Title: Drosophila melanogaster Protein quiver (atilla)

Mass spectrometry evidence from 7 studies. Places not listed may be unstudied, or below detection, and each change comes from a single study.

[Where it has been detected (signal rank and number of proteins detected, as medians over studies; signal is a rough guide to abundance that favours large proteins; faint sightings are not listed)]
* head: no. 610 of 5300 (3 studies, 530 to 830)
* male accessory gland: no. 380 of 1500 (1 study)
* female reproductive tract: no. 460 of 1700 (1 study)
* prepupa: no. 1800 of 6900 (1 study)
* larva: no. 1600 of 5100 (2 studies, 980 to 2200)

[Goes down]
* P. entomophila infection (16 h) vs uninfected [dissected guts of adult female Drosophila melanogaster]: 1.8× (n=5)
* Lsp2 knockdown vs control [Drosophila melanogaster prepupae]: 1.8× (n=6)